Transcription factor EB (Tfeb), Mus musculus [Q9R210]

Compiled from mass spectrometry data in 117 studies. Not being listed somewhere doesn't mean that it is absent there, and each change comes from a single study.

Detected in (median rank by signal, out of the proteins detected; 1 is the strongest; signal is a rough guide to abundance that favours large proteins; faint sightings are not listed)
microglia  rank 1500 of 7000 (5 studies, 1100 to 4300)
gonadal white adipocytes  rank 1600 of 7600 (1 study)
bone marrow inflammatory monocytes  rank 1700 of 6700 (1 study)
B cells  rank 1700 of 6000 (3 studies, 1500 to 4500)
spleen B cells  rank 1900 of 5900 (2 studies, 1400 to 2400)
mIMCD3 cells  rank 1800 of 5400 (1 study)
Hepa 1-6 cells  rank 1700 of 4500 (1 study)
bone marrow monocytes  rank 1900 of 4100 (1 study)
skeletal muscle  rank 2400 of 6500 (3 studies, 2200 to 3300)
marginal zone B cells  rank 2200 of 4900 (1 study)
splenic marginal zone B cells  rank 2200 of 4900 (1 study)
blood myeloid cells  rank 2500 of 6000 (1 study)
bone marrow neutrophils  rank 2100 of 4200 (1 study)
activated B cells  rank 3000 of 7800 (2 studies, 2800 to 3100)
liver-recruited macrophages  rank 2400 of 4600 (1 study)
blastocyst  rank 2300 of 4300 (2 studies, 2000 to 2600)
aorta  rank 2500 of 4800 (1 study)
embryonic stem cells  rank 2700 of 5700 (14 studies, middle half 2300 to 3600)
quadriceps muscle  rank 2400 of 4200 (2 studies, 2000 to 2700)
pluripotent stem cells  rank 3100 of 7000 (1 study)
heart  rank 2700 of 5400 (4 studies, 1800 to 4500)
heart left ventricle  rank 2000 of 2900 (1 study)
Th17 cells  rank 2900 of 6000 (1 study)
brain endothelial cells  rank 2400 of 4300 (2 studies, 2000 to 2800)
splenic red pulp macrophages  rank 3000 of 6400 (1 study)
bone marrow pro/pre-B cells  rank 2500 of 4200 (1 study)
retina  rank 3400 of 7700 (1 study)
intestine  rank 3400 of 7800 (2 studies, 2600 to 4200)
diaphragm  rank 3000 of 6100 (1 study)
muscle  rank 2300 of 3500 (1 study)
colon  rank 3200 of 6600 (2 studies, 1600 to 4900)
liver  rank 3200 of 6500 (7 studies, 2200 to 5500)
soleus muscle  rank 2800 of 4700 (2 studies, 2100 to 3500)
natural killer cells  rank 2800 of 4600 (1 study)
blood basophils  rank 2500 of 3700 (1 study)
spleen  rank 3800 of 8100 (7 studies, 1700 to 5000)
peritoneal exudate cells  rank 2900 of 4700 (1 study)
spinal cord macrophages  rank 3900 of 8400 (1 study)
cultured microglia  rank 3600 of 7000 (1 study)
cortical GFP-negative cells  rank 3000 of 4700 (1 study)
activated CD4+ T cells  rank 3100 of 4800 (1 study)
CD4+ T cells  rank 3800 of 7100 (5 studies, 3200 to 4700)
forebrain  rank 3900 of 7600 (1 study)
peritoneal mast cells  rank 3100 of 4700 (1 study)
peritoneal macrophages  rank 3800 of 6800 (1 study)
testis  rank 4500 of 9500 (2 studies, 3500 to 5500)
preosteoclasts  rank 3500 of 5600 (1 study)
lung  rank 3800 of 6100 (4 studies, 2000 to 5900)
right ventricle  rank 3400 of 5100 (1 study)
femur  rank 3800 of 6200 (1 study)
MutuDC cells  rank 4000 of 6400 (1 study)
brain  rank 4100 of 6600 (3 studies, 2800 to 6700)
RAW264.7 cells  rank 4000 of 6200 (1 study)
IMG microglial cells  rank 4800 of 8100 (1 study)
BV-2 cells  rank 4700 of 8100 (1 study)
T cells  rank 4600 of 7400 (1 study)
CD8+ T cells  rank 4500 of 7300 (4 studies, 3400 to 4900)
bone marrow-derived macrophages  rank 4300 of 6400 (4 studies, 1800 to 5200)
pelvis  rank 4200 of 6100 (1 study)
forearm bone  rank 4400 of 6400 (1 study)
kidney  rank 4900 of 8100 (4 studies, 2400 to 6100)
visceral adipose tissue  rank 5200 of 8700 (1 study)
brown adipose tissue  rank 5000 of 7900 (1 study)
subcutaneous adipose tissue  rank 5300 of 8700 (1 study)
spermatogonia  rank 5000 of 7300 (1 study)
fibroblasts  rank 5300 of 7900 (1 study)
glomeruli  rank 6200 of 9700 (1 study)
blood progenitor cells  rank 5700 of 8300 (1 study)
kidney glomerulus  rank 6100 of 8800 (1 study)

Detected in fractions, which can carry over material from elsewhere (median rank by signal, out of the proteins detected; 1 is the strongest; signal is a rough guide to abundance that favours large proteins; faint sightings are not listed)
embryonic stem cells, mitotic chromosomes  rank 780 of 3100 (1 study)
embryonic stem cells, nucleus  rank 1900 of 6700 (1 study)

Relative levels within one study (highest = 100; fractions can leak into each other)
microglia 100, cultured microglia 12, BV-2 cells 8

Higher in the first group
blastocysts from C57BL/6J female x PWK/PhJ male mice, cultured in vitro from 8-cell embryos vs full-grown oocytes of C57BL/6J female mice | blastocyst vs full-grown oocyte | quantified only in Blastocyst (n=2)
decellularized extracellular matrix of colon from mice | DSS colitis day 80 vs healthy | 2× (n=5)
quiescent primary lung fibroblasts from mice, grown to confluence in culture | 32 °C vs 37 °C, both in 350 mOsm/l medium | 1.3× (n=2)
spleen of C57BL/6J mice | 4 weeks vs 1 week of age | 2.7× (n=10)
in vitro polarised CD4+ T cells from spleen and lymph nodes of mice | HDAC1 knockout vs wild type, under classical Th2 polarisation | 1.6× (n=4)

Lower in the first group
primary B cells from mouse lymph nodes, activated in culture | LPS + IL-4 stimulation vs naive | 2.3× (n=3)
primary B cells from mouse lymph nodes | activated vs naive | 4.5× (n=3)
CD19+ B cells sorted from lymph nodes of adult C57BL/6 mice | LPS and IL-4 (24 h) vs naive | 1.6× (n=3)
B cells purified from lymph nodes of adult C57BL/6 mice | anti-IgM + anti-CD40 (40 h) vs naive | 1.8× (n=3)
B cells purified from lymph nodes of adult C57BL/6 mice | anti-IgM + anti-CD40 + IL-4 (40 h) vs naive | 1.7× (n=3)
flow-sorted bone marrow neutrophils of adult mice | Candida albicans infection (5 days) vs PBS injection | 1.8× (n=3)
primary CD4+ T cells from mice transduced with an empty vector | CD3/CD28 activation for 24 h vs non-stimulated, empty vector | 2.2× (n=4)
primary CD4+ T cells from mice transduced with an empty vector | CD3/CD28 activation for 48 h vs non-stimulated, empty vector | 2.7× (n=4)
immortalized mouse embryonic fibroblasts | Clpp knockout plus Lonp1 knockdown vs control | quantified only in control (n=3)
mouse embryonic stem cells (E14TG2a) differentiated towards epiblast-like cells | 24 h of epiblast-like cell induction vs untreated | 1.8× (n=4)
mouse embryonic stem cells (E14TG2a) differentiated towards epiblast-like cells | 72 h of epiblast-like cell induction vs untreated | 2.3× (n=4)
mouse E14Tg2a embryonic stem cells | epiblast-like stem cells (72 h) vs 2iL ground state | 1.8× (n=3)
mouse E14Tg2a embryonic stem cells | 2iL to serum/LIF for 1 day vs 2iL | 1.6× (n=3)
mouse E14Tg2a embryonic stem cells | 2iL to serum/LIF for 7 days vs 2iL | 2.1× (n=3)
female 1.8 XX mouse embryonic stem cells | XO vs XX wild type | 2× (n=6)
female 1.8 XX mouse embryonic stem cells | Klhl13 and Dusp9 heterozygous deletion vs XX wild type | 1.6× (n=6)
epiblast-like cells differentiated for 48 h from mouse J1 embryonic stem cells vs naive mouse J1 embryonic stem cells cultured in 2i/LIF | epiblast-like cells (48 h differentiation) vs naive embryonic stem cells, both wild type | 2.7× (n=3)
mouse embryonic stem cell-derived gastruloids | 48 h vs 0 h | quantified only in 0 h (n=3)
mouse embryonic stem cell-derived gastruloids | 72 h vs 0 h | quantified only in 0 h (n=3)
mouse embryonic stem cell-derived gastruloids | 96 h vs 0 h | quantified only in 0 h (n=3)
mouse embryonic stem cell-derived gastruloids | 120 h vs 0 h | quantified only in 0 h (n=3)
mouse Hepa1-6 hepatoma cells | 6-AN/Cys@ZIF-8 (24 h) vs untreated | 1.7× (n=4)
immortalized adult-derived mouse microglial (IMG) cells | LPS (24 h) vs untreated, in Kdm5b knockout cells | 1.6× (n=3)
CD11b-positive microglia isolated from cerebrum of mice | APP NL-G-F knock-in vs wild type, 12 months old | 1.8× (n=3)
primary hepatocytes isolated from liver of adult male C57BL/6NTac mice and 2D-cultured vs liver of adult male C57BL/6NTac mice | 24 h 2D culture of primary hepatocytes vs whole liver | quantified only in Liver (n=8)
mouse RAW264.7 macrophage cell line | IFN-γ and LPS (24 h) vs untreated | 3.4× (n=3, technical repeats)
in vitro polarised CD4+ T cells from spleen and lymph nodes of mice | pathogenic Th2 (TSLP + anti-GITR) vs classical Th2 polarisation, in HDAC1 knockout cells | 1.5× (n=4)

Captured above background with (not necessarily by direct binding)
streptavidin pull-downs of biotinylated proteins from cortex of adult mice with astrocyte-specific AAV expression | astrocyte TurboID pull-down vs tdTomato control pull-down, both LPS-injected | quantified only in TurboID LPS (n=3)
mitotic lysate pellet of metaphase-arrested mouse E14Tg2a embryonic stem cells | flow-sorted mitotic chromosomes vs mitotic lysate pellet | 4.8× (n=3)
nucleic acid affinity pull-downs from lysates of mouse RAW 264.7 macrophages | double-stranded ISD vs single-stranded ISD DNA | 47× (n=4)

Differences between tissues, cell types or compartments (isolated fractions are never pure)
Mus musculus | isolated brain endothelial cells vs full brain tissue | 2.7× higher (n=4)
Mus musculus | GFP-positive interneurons vs GFP-negative cells, both sham | 6.4× higher (n=6)
Mus musculus nuclear extract | kidney vs liver, ZT4 | 2.2× higher (n=3)
Mus musculus | liver vs brain | 1.6× higher (n=2)

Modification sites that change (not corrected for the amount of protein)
S108 phosphorylation (Q9R210): 3T3-L1 adipocytes differentiated in culture from fibroblasts | BCNU and auranofin (2 h) vs untreated, both without insulin | 3.7× lower (n=4)
S108 phosphorylation (Q9R210): 3T3-L1 adipocytes differentiated in culture from fibroblasts | BCNU and auranofin (2 h) vs untreated, both stimulated with insulin | 3.5× lower (n=4)
S108 phosphorylation (Q9R210): mouse 3T3-L1 adipocytes differentiated in culture | insulin (100 nM, 10 min) vs no insulin, in control cells | 1.8× higher (n=6)
S108 phosphorylation (Q9R210): mouse 3T3-L1 adipocytes differentiated in culture | insulin (100 nM, 10 min) vs no insulin, in chronic insulin-treated cells | 2.4× higher (n=4)
S108 phosphorylation (Q9R210): mouse 3T3-L1 adipocytes differentiated in culture | insulin (100 nM, 10 min) vs no insulin, in dexamethasone-treated cells | 1.8× higher (n=4)
S108 phosphorylation (Q9R210): mouse 3T3-L1 adipocytes differentiated in culture | insulin (100 nM, 10 min) vs no insulin, in MPQ-treated cells | 2× higher (n=4); this study has 3 more such comparisons
S108 phosphorylation (Q9R210): mouse Ba/F3 pro-B cells expressing JAK2 | ruxolitinib and EPO vs EPO alone, wild-type JAK2 | 2.1× higher (n=4)
S108 phosphorylation (Q9R210): mouse Ba/F3 cells expressing FLT3-ITD with the insertion in the juxtamembrane domain | quizartinib (1.5 h) vs untreated | 4.6× lower (n=4)
S108 phosphorylation (Q9R210): mouse Ba/F3 cells expressing FLT3-ITD with the insertion in the juxtamembrane domain | quizartinib (24 h) vs untreated | 2.9× lower (n=4)
S108 phosphorylation (Q9R210): ULK1/ULK2 double knockout mouse embryonic fibroblasts | HBSS starvation (1 h) vs fed DMEM, in ULK1-re-expressing cells | 1.6× lower (n=5)
S108 phosphorylation (Q9R210): mouse embryonic stem cells (E14TG2a) differentiated towards epiblast-like cells | 72 h of epiblast-like cell induction vs untreated | 36× lower (n=4)
S113 phosphorylation (Q9R210): 3T3-L1 adipocytes differentiated in culture from fibroblasts | BCNU and auranofin (2 h) vs untreated, both without insulin | 3.1× lower (n=4)
S113 phosphorylation (Q9R210): 3T3-L1 adipocytes differentiated in culture from fibroblasts | BCNU and auranofin (2 h) vs untreated, both stimulated with insulin | 2.9× lower (n=4)
S113 phosphorylation (Q9R210): mouse 3T3-L1 adipocytes differentiated in culture | insulin (100 nM, 10 min) vs no insulin, in dexamethasone-treated cells | 1.5× higher (n=4)
S113 phosphorylation (Q9R210): mouse 3T3-L1 adipocytes differentiated in culture | chronic insulin vs untreated, both insulin-stimulated | 2.2× higher (n=4)
S113 phosphorylation (Q9R210): mouse Ba/F3 pro-B cells expressing JAK2 | ruxolitinib and EPO vs EPO alone, wild-type JAK2 | 1.8× higher (n=4)
S113 phosphorylation (Q9R210): mouse Ba/F3 cells expressing FLT3-ITD with the insertion in the juxtamembrane domain | quizartinib (1.5 h) vs untreated | 3.7× lower (n=4)
S113 phosphorylation (Q9R210): ULK1/ULK2 double knockout mouse embryonic fibroblasts | HBSS starvation (1 h) vs fed DMEM, in ULK1-re-expressing cells | 1.7× lower (n=5)
S113 phosphorylation (Q9R210): mouse embryonic stem cells (E14TG2a) differentiated towards epiblast-like cells | 72 h of epiblast-like cell induction vs untreated | 37× lower (n=4)
S113 phosphorylation (Q9R210): left ventricle tissue of adult mice | enalapril and metoprolol vs saline, in sham-operated mice | 2.7× higher (n=6)
S121 phosphorylation (Q9R210): mouse 3T3-L1 adipocytes differentiated in culture | insulin (100 nM, 10 min) vs no insulin, in MPQ-treated cells | 1.6× higher (n=4)
S121 phosphorylation (Q9R210): mouse 3T3-L1 adipocytes differentiated in culture | insulin (100 nM, 10 min) vs no insulin, in antimycin A-treated cells | 1.6× higher (n=4)
S121 phosphorylation (Q9R210): mouse 3T3-L1 adipocytes differentiated in culture | chronic insulin vs untreated, both insulin-stimulated | 2.4× higher (n=4)
S121 phosphorylation (Q9R210): mouse Ba/F3 pro-B cells expressing JAK2 | ruxolitinib and EPO vs EPO alone, wild-type JAK2 | 1.7× higher (n=4)
S121 phosphorylation (Q9R210): ULK1/ULK2 double knockout mouse embryonic fibroblasts | HBSS starvation (1 h) vs fed DMEM, in ULK1-re-expressing cells | 1.6× lower (n=5)
S121 phosphorylation (Q9R210): mouse embryonic stem cells (E14TG2a) differentiated towards epiblast-like cells | 72 h of epiblast-like cell induction vs untreated | 18× lower (n=4)
S133 phosphorylation (Q9R210): mouse embryonic stem cells (E14TG2a) differentiated towards epiblast-like cells | 72 h of epiblast-like cell induction vs untreated | quantified only in 0 min (n=4)
S137 phosphorylation (Q9R210): mouse 3T3-L1 adipocytes differentiated in culture | LY2090314 (100 nM, 20 min) vs DMSO | 3.6× lower (n=4)
S137 and/or S141 phosphorylation (Q9R210): mouse embryonic stem cells (E14TG2a) differentiated towards epiblast-like cells | 72 h of epiblast-like cell induction vs untreated | quantified only in 0 min (n=4)
S141 phosphorylation (Q9R210): mouse NMuMG mammary epithelial cells stably expressing the indicated construct | Fgfr2 lacking exon 18 overexpression vs GFP | quantified only in GFP control (n=4)
S227 phosphorylation (P19484): Erk1-knockout, Erk2-null mouse embryonic stem cells expressing analogue-sensitive Erk2 Q103A and inducible cRAF-ErT2 | 4OHT induction of cRAF-ErT2 (2 h) vs non-induced, both with DMSO | 1.6× lower (n=3)
S331 phosphorylation (Q9R210): 3T3-L1 adipocytes differentiated in culture from fibroblasts | BCNU and auranofin (2 h) vs untreated, both stimulated with insulin | 2× lower (n=4)
S331 phosphorylation (Q9R210): 3T3-L1 adipocytes differentiated in culture from fibroblasts | insulin stimulation vs no insulin, both untreated | 2.3× higher (n=4)
S331 phosphorylation (Q9R210): mouse 3T3-L1 adipocytes differentiated in culture | insulin (100 nM, 10 min) vs no insulin, in control cells | 2.9× higher (n=6)
S331 phosphorylation (Q9R210): mouse 3T3-L1 adipocytes differentiated in culture | insulin (100 nM, 10 min) vs no insulin, in dexamethasone-treated cells | 3× higher (n=4)
S331 phosphorylation (Q9R210): mouse 3T3-L1 adipocytes differentiated in culture | insulin (100 nM, 10 min) vs no insulin, in TNF-treated cells | 3.4× higher (n=4)
S331 phosphorylation (Q9R210): mouse 3T3-L1 adipocytes differentiated in culture | insulin (100 nM, 10 min) vs no insulin, in MPQ-treated cells | 3.1× higher (n=4); this study has 2 more such comparisons
S331 phosphorylation (Q9R210): ULK1/ULK2 double knockout mouse embryonic fibroblasts | HBSS starvation (1 h) vs fed DMEM, in ULK1-re-expressing cells | 3.2× lower (n=5)
S331 phosphorylation (Q9R210): hippocampus of adult male C57BL/6N mice | pilocarpine-induced status epilepticus vs mock treatment, both 24 h after, diazepam given to both | 1.4× higher (n=4)
S331 phosphorylation (Q9R210): quiescent primary lung fibroblasts from mice, grown to confluence in culture | 32 °C vs 37 °C, both in 350 mOsm/l medium | 1.8× higher (n=2)
S465 phosphorylation (Q9R210): mouse embryonic stem cells (E14TG2a) differentiated towards epiblast-like cells | 30 min of epiblast-like cell induction vs untreated | 3.4× higher (n=4)
S465 phosphorylation (Q9R210): mouse embryonic stem cells (E14TG2a) differentiated towards epiblast-like cells | 72 h of epiblast-like cell induction vs untreated | quantified only in 0 min (n=4)
S466 phosphorylation (Q9R210): 3T3-L1 adipocytes differentiated in culture from fibroblasts | insulin stimulation vs no insulin, both untreated | 3× higher (n=4)
S466 phosphorylation (Q9R210): mouse embryonic stem cells (E14TG2a) differentiated towards epiblast-like cells | 72 h of epiblast-like cell induction vs untreated | quantified only in 0 min (n=4)
S468 phosphorylation (Q9R210): mouse embryonic stem cells (E14TG2a) differentiated towards epiblast-like cells | 72 h of epiblast-like cell induction vs untreated | quantified only in 0 min (n=4)
S73 phosphorylation (Q9R210): 3T3-L1 adipocytes differentiated in culture from fibroblasts | BCNU and auranofin (2 h) vs untreated, both stimulated with insulin | 2.1× lower (n=4)
S73 phosphorylation (Q9R210): 3T3-L1 adipocytes differentiated in culture from fibroblasts | insulin stimulation vs no insulin, both untreated | quantified only in control insulin (n=4)
T99 phosphorylation (P19484): Erk1-knockout, Erk2-null mouse embryonic stem cells expressing analogue-sensitive Erk2 Q103A and inducible cRAF-ErT2 | 4OHT induction of cRAF-ErT2 (2 h) vs non-induced, both with DMSO | 1.9× higher (n=3)